== ARHGAP30 – Rho GTPase activating protein 30, Sus scrofa ==

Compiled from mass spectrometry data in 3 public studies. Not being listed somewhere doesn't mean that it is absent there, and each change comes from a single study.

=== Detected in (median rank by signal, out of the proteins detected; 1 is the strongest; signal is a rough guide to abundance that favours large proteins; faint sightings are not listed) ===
stomach pylorus	no. 1300 of 3000 (1 study)
peripheral blood mononuclear cells	no. 1400 of 2800 (1 study)
lung	no. 3900 of 6100 (1 study)